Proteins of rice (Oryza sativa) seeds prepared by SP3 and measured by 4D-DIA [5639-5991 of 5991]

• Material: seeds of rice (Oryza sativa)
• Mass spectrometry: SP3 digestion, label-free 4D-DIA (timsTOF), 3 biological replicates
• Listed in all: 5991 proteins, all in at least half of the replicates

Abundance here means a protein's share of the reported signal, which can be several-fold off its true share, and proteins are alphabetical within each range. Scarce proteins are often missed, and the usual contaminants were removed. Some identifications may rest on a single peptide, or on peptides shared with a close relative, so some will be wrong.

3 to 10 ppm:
symbol	protein_name
4CL4	4-coumarate--CoA ligase 4
ACS6	1-aminocyclopropane-1-carboxylate synthase 6
AMY2A	Alpha-amylase isozyme 2A
ARP3	Actin-related protein 3
B1077E10.18-1	Phosphoglycolate phosphatase
B1085F09.11	DNA-binding protein
B1377B10.7	Protein kinase domain-containing protein
BAMY2	Beta-amylase 2, chloroplastic
BC1L4	COBRA-like protein 3
BOP1	Ribosome biogenesis protein BOP1 homolog
CHLD	Magnesium-chelatase subunit ChlD, chloroplastic
Cht9	Chitinase 9
CINV1	Cytosolic invertase 1
EXPB8	Expansin-B8
FEN1A	Flap endonuclease 1-A
FTSH1	ATP-dependent zinc metalloprotease FTSH 1, chloroplastic
FTSH4	ATP-dependent zinc metalloprotease FTSH 4, mitochondrial
GATA	Glutamyl-tRNA(Gln) amidotransferase subunit A, chloroplastic/mitochondrial
HUB2	E3 ubiquitin-protein ligase BRE1-like 2
LOC_Os03g11240	Nucleotidyltransferase domain containing protein, expressed
LOC_Os11g14390	Expressed protein
MKRN	E3 ubiquitin-protein ligase makorin
MYBS3	Transcription factor MYBS3
NRAMP2	Metal transporter Nramp2
OJ1003_C06.121	Esterase
OJ1003_C06.132	ATP synthase mitochondrial F1 complex assembly factor2
OJ1012B02.12	Os03g0265300 protein
OJ1191_A10.104	Auxin-induced protein
OJ1513_F02.133	Os07g0114300 protein
OJ1568_D07.5-1	Homeobox domain-containing protein
OJ1579_G03.1	Cytochrome P450
Os01g0108000	Os01g0108000 protein
Os01g0118700	HGA6
Os01g0142200	Os01g0142200 protein
Os01g0179200	Os01g0179200 protein
Os01g0375000	Os01g0375000 protein
Os01g0507900	ATP-dependent Clp protease proteolytic subunit
Os01g0607400	LEUNIG
Os01g0612000	Os01g0612000 protein
Os01g0649000	Os01g0649000 protein
Os01g0713200	Beta-1,3-glucanase
Os01g0740650	Os01g0740650 protein
Os01g0763600	glycerophosphodiester phosphodiesterase
Os01g0795000	Os01g0795000 protein
Os01g0838800	Coatomer subunit zeta-3
Os01g0901500	4-coumarate--CoA ligase
Os01g0940800	Beta-1,3-glucanase
Os01g0943800	Os01g0943800 protein
Os01g0959000	Os01g0959000 protein
Os02g0124600	Os02g0124600 protein
Os02g0150100	DEAD-box ATP-dependent RNA helicase 35A
Os02g0158800	O-fucosyltransferase family protein
Os02g0205000	Os02g0205000 protein
Os02g0208900	Os02g0208900 protein
Os02g0302200	Os02g0302200 protein
Os02g0564100	PHD finger protein ALFIN-LIKE 7
Os02g0566800	Hexosyltransferase
Os02g0592400	Hypoxia-responsive family protein-like
Os02g0602800	NFkB activating protein-like
Os02g0708400	Kinesin light chain
Os02g0724600	Os02g0724600 protein
Os02g0755900	Glycosyltransferase
Os02g0817200	Actin-related protein 2/3 complex subunit
Os03g0163100	Os03g0163100 protein
Os03g0180700	Os03g0180700 protein
Os03g0207900	Os03g0207900 protein
Os03g0213300	Os03g0213300 protein
Os03g0215000	Os03g0215000 protein
Os03g0248200	Os03g0248200 protein
Os03g0265900	Os03g0265900 protein
Os03g0367900	Os03g0367900 protein
Os03g0440200	Os03g0440200 protein
Os03g0628900	Prefoldin subunit 4
Os03g0748000	YTH domain-containing family protein
Os03g0754900	Cleavage stimulation factor 50 kDa subunit
Os03g0788300	Cell wall protein
Os03g0823200	Os03g0823200 protein
Os04g0165600	Mitochondrial inner membrane protease subunit 2
Os04g0410600	Purple acid phosphatase
Os04g0434900	Os04g0434900 protein
Os04g0457200	Os04g0457200 protein
Os04g0519925	Os04g0519925 protein
Os04g0565200	Glycosyltransferase
Os04g0595100	OSJNba0093F12.3 protein
Os04g0599400	Phospholipid scramblase
Os04g0609700	Os04g0609700 protein
Os04g0624600	starch synthase
Os04g0626900	Os04g0626900 protein
Os04g0641000	DNA-directed RNA polymerase subunit beta
Os04g0677700	Katanin p80 WD40 repeat-containing subunit B1 homolog
Os04g0678200	OSJNBa0064G10.22 protein
Os04g0686300	Os04g0686300 protein
Os04g0688300	Peroxidase
Os05g0242133	Os05g0242133 protein
Os05g0346400	Os05g0346400 protein
Os05g0357200	Mitochondrial carrier protein
Os05g0371200	26S proteasome non-ATPase regulatory subunit 14
Os05g0389500	Os05g0389500 protein
Os05g0430300	Os05g0430300 protein
Os05g0519800	Os05g0519800 protein
Os05g0520100	Nuclear pore complex protein NUP35
Os06g0103800	Os06g0103800 protein
Os06g0171600	Os06g0171600 protein
Os06g0182400	Diadenosine tetraphosphatase and related serine/threonine protein phosphatases-like
Os06g0195600	Os06g0195600 protein
Os06g0237300	Os06g0237300 protein
Os06g0549900	Os06g0549900 protein
Os06g0606900	Os06g0606900 protein
Os06g0607000	Os06g0607000 protein
Os07g0118300	Os07g0118300 protein
Os07g0120600	Os07g0120600 protein
Os07g0200700	Squalene synthase
Os07g0415200	Large ribosomal subunit protein uL23m
Os07g0456400	Os07g0456400 protein
Os07g0544900	Os07g0544900 protein
Os07g0570100	Os07g0570100 protein
Os07g0581000	Os07g0581000 protein
Os07g0693900	Os07g0693900 protein
Os08g0288200	Probable adenylate kinase 5, chloroplastic
Os08g0359600	Small ribosomal subunit protein uS17c
Os08g0504600	Os08g0504600 protein
Os08g0554400	Os08g0554400 protein
Os09g0133700	N-acetyl-D-glucosamine kinase
Os09g0314400	Probable protein phosphatase 2C 67
Os09g0481300	Os09g0481300 protein
Os09g0487500	Os09g0487500 protein
Os09g0551300	Nucleolar protein
Os10g0170300	GPI ethanolamine phosphate transferase 3
Os10g0389800	Os10g0389800 protein
Os10g0396300	Os10g0396300 protein
Os10g0416500	Os10g0416500 protein
Os10g0518100	GTPase activating protein
Os11g0104400	Os11g0104400 protein
Os11g0571900	Os11g0571900 protein
Os11g0579800	H/ACA ribonucleoprotein complex subunit
Os11g0615200	Os11g0615200 protein
Os11g0673200	Os11g0673200 protein
Os12g0110300	Os12g0110300 protein
Os12g0163500	Os12g0163500 protein
Os12g0434400	Putative leucine aminopeptidase 1
Os12g0533700	phenylalanine--tRNA ligase
Os12g0611200	DEAD-box ATP-dependent RNA helicase 9
OSJNBa0027N19.4	'putative 6-phosphofructo-2-kinase / fructose-2, 6-bisphosphate 2-phosphatase
OSJNBa0028F23.22	Dirigent protein
OSJNBa0032G11.7	Os03g0843500 protein
OSJNBa0053E05.13	Hyaluronan/mRNA-binding protein domain-containing protein
OSJNBb0021K20.22	Expressed protein
OSJNBb0031B09.22	lycopene beta-cyclase
OSJNBb0048D20.2	Uncharacterized protein
OsJ_01028	K Homology domain-containing protein
OsJ_01549	Peroxidase
OsJ_02446	non-specific serine/threonine protein kinase
OsJ_02609	Protein kinase domain-containing protein
OsJ_02876	NAB domain-containing protein
OsJ_04455	SMC hinge domain-containing protein
OsJ_05300	Uncharacterized protein
OsJ_06335	Uncharacterized protein
OsJ_06877	Uncharacterized protein
OsJ_09667	SAC domain-containing protein
OsJ_09757	N-acetyltransferase domain-containing protein
OsJ_10362	Uncharacterized protein
OsJ_10479	Rab3 GTPase-activating protein catalytic subunit
OsJ_10876	NAD(P)-binding domain-containing protein
OsJ_11195	DNA-directed RNA polymerase subunit beta
OsJ_12581	UspA domain-containing protein
OsJ_12865	tRNA (guanine(26)-N(2))-dimethyltransferase
OsJ_12952	GB1/RHD3-type G domain-containing protein
OsJ_14292	tRNA (adenine(58)-N(1))-methyltransferase
OsJ_14578	Nodulin-like domain-containing protein
OsJ_14635	U5 small nuclear ribonucleoprotein TSSC4
OsJ_14858	Probable ATP-dependent RNA helicase spindle-E
OsJ_15611	Vacuolar iron transporter
OsJ_16247	Lipocalin/cytosolic fatty-acid binding domain-containing protein
OsJ_16474	Ribulose bisphosphate carboxylase/oxygenase activase, chloroplastic
OsJ_16734	Uncharacterized protein
OsJ_16758	Thioesterase domain-containing protein
OsJ_18492	Uncharacterized protein
OsJ_19165	non-specific serine/threonine protein kinase
OsJ_20855	Chromatin structure-remodeling complex protein SYD
OsJ_22182	NAD-dependent epimerase/dehydratase domain-containing protein
OsJ_23527	BZIP domain-containing protein
OsJ_24204	GRIP domain-containing protein
OsJ_24387	RNA helicase
OsJ_24793	HVA22-like protein
OsJ_25501	[RNA-polymerase]-subunit kinase
OsJ_25933	60S acidic ribosomal protein P0
OsJ_26936	RNA helicase
OsJ_27321	Uncharacterized protein
OsJ_28540	Exosome complex component RRP41 homolog
OsJ_31068	FAD-binding FR-type domain-containing protein
OsJ_31239	C2 NT-type domain-containing protein
OsJ_31499	Phospholipid-transporting ATPase
OsJ_31949	HD domain-containing protein
OsJ_32987	Purple acid phosphatase
OsJ_33209	C2 domain-containing protein
OsJ_34897	Protein kinase domain-containing protein
OsJ_35362	Amidase domain-containing protein
OsJ_35613	Enoyl reductase (ER) domain-containing protein
OsJ_36535	BAT2 N-terminal domain-containing protein
OsJ_36629	Diacylglycerol kinase
OsJ_36728	EXS domain-containing protein
P0024G09.5-1	cDNA clone:J023036E09, full insert sequence
P0040H10.36-1	DNA-binding protein-like
P0410E03.25-1	Endonuclease/exonuclease/phosphatase family protein-like
P0425F02.27	Uncharacterized protein
P0479C08.106	High mobility group I/Y (HMGI/Y protein)
P0490D09.1	Mon2 C-terminal domain-containing protein
P0592E11.17-1	STH1 protein
P0681F05.114	Os07g0530300 protein
PDIL1-3	Protein disulfide isomerase-like 1-3
PHR	Deoxyribodipyrimidine photo-lyase
PIP2-5	Aquaporin PIP2-5
psbL	Photosystem II reaction center protein L
REPA	Cysteine endopeptidase RepA
RFC1	Replication factor C subunit 1
RPA1A	Replication protein A 70 kDa DNA-binding subunit A
RR26/RR22/RR24/…	Two-component response regulator ORR26
SAP16	Zinc finger AN1 and C2H2 domain-containing stress-associated protein 16
SDH3-1	Succinate dehydrogenase subunit 3-1, mitochondrial
Ub-CEP52-1/Ub-CEP52-2	Ubiquitin-ribosomal protein eL40z fusion protein

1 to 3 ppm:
gene	protein
B1272H04.13-2	RRM-containing RNA-binding protein-like
COLD1	GPCR-type G protein COLD1
CSTLP2	CMP-sialic acid transporter 2
CYCT1-3	Cyclin-T1-3
GER1	Germin-like protein 8-4
LOC_Os03g17490	Expressed protein
LOC_Os03g53590	Expressed protein
LOC_Os11g09040	Expressed protein
LOC_Os12g27090	Expressed protein
OBGM	Probable GTP-binding protein OBGM, mitochondrial
OJ1120_C08.19	RNase H domain-containing protein
OJ1714_H10.123	Os07g0160300 protein
Os01g0166700	Os01g0166700 protein
Os01g0176200	Glycosyltransferase
Os01g0499300	Os01g0499300 protein
Os01g0543100	Peroxidase
Os01g0661000	CASP-like protein
Os01g0689800	Cgi67 serine protease-like
Os01g0802850	Os01g0802850 protein
Os01g0847800	Os01g0847800 protein
Os01g0899000	Os01g0899000 protein
Os01g0919600	Lysine ketoglutarate reductase trans-splicing related 1-like
Os01g0923300	Os01g0923300 protein
Os01g0962200	Membrane protein-like
Os02g0137500	Probable histone acetyltransferase HAC-like 1
Os02g0179300	Ubiquitin receptor RAD23
Os02g0234500	Os02g0234500 protein
Os02g0539500	Os02g0539500 protein
Os02g0637000	Putative ripening-related protein 2
Os02g0697200	Os02g0697200 protein
Os03g0125800	Os03g0125800 protein
Os03g0231800	Squalene monooxygenase
Os03g0253500	Os03g0253500 protein
Os03g0284400	Os03g0284400 protein
Os03g0295500	Os03g0295500 protein
Os03g0300300	Os03g0300300 protein
Os03g0695500	Os03g0695500 protein
Os03g0708900	Os03g0708900 protein
Os03g0709300	Os03g0709300 protein
Os03g0738100	non-specific serine/threonine protein kinase
Os03g0756800	Os03g0756800 protein
Os03g0836400	Harpin inducing protein
Os04g0602100	Os04g0602100 protein
Os04g0610500	Methionine aminopeptidase
Os04g0617600	Peroxisomal ATPase PEX6
Os04g0629100	Os04g0629100 protein
Os05g0108600	Cysteine proteinase CP1
Os05g0151200	Os05g0151200 protein
Os05g0176600	Os05g0176600 protein
Os05g0180600	phosphatidylinositol 3-kinase
Os05g0188100	Os05g0188100 protein
Os05g0199500	Hexosyltransferase
Os05g0363600	Os05g0363600 protein
Os05g0377000	Acyl carrier protein
Os05g0402300	Os05g0402300 protein
Os05g0404600	Os05g0404600 protein
Os05g0472200	Methyltransferase
Os05g0543100	Clathrin
Os05g0575300	Translation initiation factor IF-2, chloroplastic
Os06g0114700	Os06g0114700 protein
Os06g0137300	Os06g0137300 protein
Os06g0275900	Adaptor protein kanadaptin
Os06g0308800	LYST-interacting protein LIP5
Os06g0663800	peptidylprolyl isomerase
Os06g0677600	Os06g0677600 protein
Os06g0702800	3-phosphoinositide-dependent protein kinase-1-like
Os06g0722300	Os06g0722300 protein
Os07g0134400	Os07g0134400 protein
Os07g0185432	Os07g0185432 protein
Os07g0436100	Os07g0436100 protein
Os07g0603100	Os07g0603100 protein
Os08g0160000	Os08g0160000 protein
Os08g0205800	Os08g0205800 protein
Os08g0242700	ACT domain-containing protein DS12, chloroplastic
Os08g0328300	Os08g0328300 protein
Os08g0555200	Transmembrane 9 superfamily member
Os08g0566600	Os08g0566600 protein
Os09g0308900	Os09g0308900 protein
Os09g0416700	Golgi SNAP receptor complex member 1
Os09g0484200	Os09g0484200 protein
Os09g0531800	Hexosyltransferase
Os10g0491000	Basic secretory protein
Os10g0580800	ATP-dependent Clp protease proteolytic subunit
Os11g0216400	Os11g0216400 protein
Os11g0434850	Os11g0434850 protein
Os11g0549700	S-acyltransferase
Os12g0162900	Os12g0162900 protein
Os12g0629700	Thaumatin-like protein
OSJNBa0065F09.12	AT hook-containing MAR binding protein
OSJNBb0004G23.3	OSJNBa0094O15.17 protein
OsJ_01511	Myb/SANT-like DNA-binding domain-containing protein
OsJ_02950	FAS1 domain-containing protein
OsJ_04408	Uncharacterized protein
OsJ_05291	Uncharacterized protein
OsJ_06961	WD40 repeat protein
OsJ_10500	Protein kinase domain-containing protein
OsJ_12137	Uncharacterized protein
OsJ_15049	Uncharacterized protein
OsJ_15524	Major facilitator superfamily (MFS) profile domain-containing protein
OsJ_15823	Uncharacterized protein
OsJ_16689	OSJNBa0088H09.10 protein
OsJ_17932	Uncharacterized protein
OsJ_19271	Uncharacterized protein
OsJ_19479	Uncharacterized protein
OsJ_20663	AAA+ ATPase domain-containing protein
OsJ_21344	FKBP12-interacting protein of 37 kDa
OsJ_27282	Uncharacterized protein
OsJ_29351	AB hydrolase-1 domain-containing protein
OsJ_29468	Uncharacterized protein
OsJ_30101	Zinc finger CCCH domain-containing protein 19
OsJ_31668	HMA domain-containing protein
OsJ_34399	Large ribosomal subunit protein uL4m
OsJ_34896	RNA binding (RRM/RBD/RNP motifs) family protein
OsJ_35340	Peptidase S59 domain-containing protein
P0479H10.4-1	Os06g0232000 protein
P0565A07.136	Ethylene-responsive small GTP-binding protein
P0582D05.131	Non-phototropic hypocotyl 3 (NPH3)/phototropic response protein
P0663E10.38-1	Os01g0635400 protein
RAD23	Probable ubiquitin receptor RAD23
rpl14	Large ribosomal subunit protein uL14c
SAP4	Zinc finger A20 and AN1 domain-containing stress-associated protein 4
SIZ1	E3 SUMO-protein ligase SIZ1
VDAC4	Mitochondrial outer membrane protein porin 4

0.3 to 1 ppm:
gene_name	description
AMT1-1	Ammonium transporter 1 member 1
Os03g0283300	Os03g0283300 protein
Os05g0102900	Os05g0102900 protein
Os05g0361200	Ferrochelatase-2, chloroplastic
Os06g0274800	Peroxidase
Os08g0135800	Zinc finger CCCH domain-containing protein 55
Os09g0547300	Os09g0547300 protein
Os11g0166800	Os11g0166800 protein
OsJ_24320	Transmembrane protein 135 N-terminal domain-containing protein
OsJ_26064	DUF4042 domain-containing protein